**Felis catus CYFIP related Rac1 interactor B (CYRIB) [A0A337S5W3]**

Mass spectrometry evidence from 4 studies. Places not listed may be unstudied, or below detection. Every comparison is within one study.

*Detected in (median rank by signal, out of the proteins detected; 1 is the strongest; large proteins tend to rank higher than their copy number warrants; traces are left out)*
  brain [no. 660 of 1300 (1 study)]
  blood serum [no. 860 of 1600 (1 study)]
  oocytes [no. 1400 of 3200 (1 study)]
  connective tissue [no. 1100 of 1800 (1 study)]
  skeletal muscle [no. 1300 of 2100 (1 study)]